## Scarb1 Scavenger receptor class B member 1 in Rattus norvegicus [P97943]

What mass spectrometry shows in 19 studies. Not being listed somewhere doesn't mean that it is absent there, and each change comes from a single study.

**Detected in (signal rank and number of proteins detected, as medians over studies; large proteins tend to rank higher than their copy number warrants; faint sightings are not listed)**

ovary; no. 450 of 2400 (1 study)
RCS cells; no. 1400 of 3400 (1 study)
INS-1 832/13 cells; no. 1500 of 3200 (1 study)
liver; no. 1800 of 3400 (10 studies, middle half 1200 to 2100)
astrocytes; no. 2500 of 3700 (1 study)
INS-1 cells; no. 3200 of 5000 (1 study)
bone marrow mesenchymal stromal cells; no. 4100 of 7300 (1 study)
INS-1E cells; no. 5600 of 10000 (1 study)

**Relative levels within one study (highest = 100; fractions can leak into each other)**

microvascular fragment spheroids 100, angiotumoroids 20

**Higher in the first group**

angiotumoroids of primary rat breast tumor cells co-cultured with adipose-derived microvascular fragments in low-attachment culture vs spheroids of primary rat breast tumor cells grown in low-attachment culture; angiotumoroid (tumor cells plus microvascular fragments) vs tumor cell spheroid: quantified only in Angiotumoroid (n=4)

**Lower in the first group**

angiotumoroids of primary rat breast tumor cells co-cultured with adipose-derived microvascular fragments in low-attachment culture vs spheroids of rat adipose-derived microvascular fragments grown in low-attachment culture; angiotumoroid (tumor cells plus microvascular fragments) vs microvascular fragment spheroid: 4.9-fold (n=4)

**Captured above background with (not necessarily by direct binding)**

streptavidin pull-downs of pacSph-labelled sphingolipid-protein complexes from Sgpl1-knockout rat Ins1E cells; UV crosslinking vs no UV, after pacSph labelling: 3.4-fold (n=4, technical repeats)

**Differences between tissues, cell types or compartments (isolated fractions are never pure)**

Rattus norvegicus INS-1E cells; cytoplasm vs total lysate: 7.6-fold lower (n=3)
Rattus norvegicus; liver vs brain: quantified only in liver (n=8, technical repeats)